## LOC106564005 (Actin, cytoplasmic 1-like), Salmo salar

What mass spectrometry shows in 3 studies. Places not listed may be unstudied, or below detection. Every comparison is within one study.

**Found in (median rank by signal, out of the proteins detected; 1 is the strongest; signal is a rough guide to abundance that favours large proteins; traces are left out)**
telencephalon  #3 of 9700 (1 study)
optic tectum  #3 of 9400 (1 study)
cerebellum  #4 of 9300 (1 study)
medulla oblongata  #4 of 9100 (1 study)
pituitary gland  #7 of 9400 (1 study)
blood plasma  #160 of 370 (1 study)
skin mucus  #280 of 860 (1 study)